Pseudomonas aeruginosa PA3566 – ABM domain-containing protein

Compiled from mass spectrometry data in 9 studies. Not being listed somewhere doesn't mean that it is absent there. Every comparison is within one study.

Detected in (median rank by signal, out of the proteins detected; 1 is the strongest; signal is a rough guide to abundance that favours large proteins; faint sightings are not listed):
- cultured cells (Pseudomonas aeruginosa with Pseudomonas phage WCHPA-P1) [no. 590 of 3400 (1 study)]
- cultured cells [no. 1400 of 3100 (8 studies, middle half 1300 to 1700)]
- cultured cells (Pseudomonas aeruginosa with Pseudomonas phage phiKZ) [no. 1600 of 3300 (1 study)]

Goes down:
- Pseudomonas aeruginosa clinical isolate LESB58 grown in cation-adjusted Mueller-Hinton broth; carbenicillin (4 h) vs untreated 4 h control: 2.3× (n=4)